## PF3D7_1335500 – DNA replication complex GINS protein, putative in Plasmodium falciparum

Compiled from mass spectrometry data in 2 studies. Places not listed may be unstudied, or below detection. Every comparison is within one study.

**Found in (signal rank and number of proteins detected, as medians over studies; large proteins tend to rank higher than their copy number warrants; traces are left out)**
  stage V gametocytes — rank 810 of 2300 (1 study)
  cultured cells — rank 2900 of 4200 (1 study)

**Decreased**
  Plasmodium falciparum parasites in cultured human red blood cells, whole cell lysate; GID1 knockout vs wild type: 4x (n=5)
  Plasmodium falciparum parasites in cultured human red blood cells, whole cell lysate; GID2 knockout vs wild type: quantified only in wild type (n=5)
  Plasmodium falciparum IGP2 gametocytes in cultured human red blood cells; DPL deletion vs wild type, day 6: 4.2x (n=4)
  Plasmodium falciparum IGP2 gametocytes in cultured human red blood cells; DPL deletion vs wild type, day 9: 7.8x (n=4)
  Plasmodium falciparum IGP2 gametocytes in cultured human red blood cells; DPL deletion vs wild type, day 12: 13x (n=4)